# Schizosaccharomyces pombe SPCC548.05c, Uncharacterized RING finger protein C548.05c

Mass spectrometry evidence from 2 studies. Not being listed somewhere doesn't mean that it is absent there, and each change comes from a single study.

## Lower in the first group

  Schizosaccharomyces pombe whole-cell lysates | phosphate-free medium for 8 h vs before starvation | 1.7-fold
  Schizosaccharomyces pombe whole-cell lysates | phosphate-free medium for 12 h vs before starvation | 2.5-fold
  Schizosaccharomyces pombe whole-cell lysates | phosphate-free medium for 24 h vs before starvation | 4.1-fold

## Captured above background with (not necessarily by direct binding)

  anti-GFP pull-downs of MNase-solubilized chromatin from fission yeast cells | GFP-CENP-A (Cnp1) pull-down vs untagged control | 830-fold (n=4)
  anti-GFP pull-downs from fission yeast cells | Hap2-GFP pull-down vs untagged control | quantified only in Hap2-GFP bait (n=3)